**BT_1078 – UPF0301 protein BT_1078 in Bacteroides thetaiotaomicron [Q8A8T9]**

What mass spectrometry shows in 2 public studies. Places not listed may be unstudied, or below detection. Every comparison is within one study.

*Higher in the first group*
• Bacteroides thetaiotaomicron VPI-5482 cultures in minimal medium | egg-white protein vs glucose as sole carbon source | quantified only in Egg white (n=3)
• Bacteroides thetaiotaomicron VPI-5482 cultures in minimal medium | soy protein vs glucose as sole carbon source | quantified only in Soy protein (n=3)
• total membrane fraction of Bacteroides thetaiotaomicron VPI-5482 cultured anaerobically in rich medium | bamH deletion vs wild type | 2.1-fold (n=3)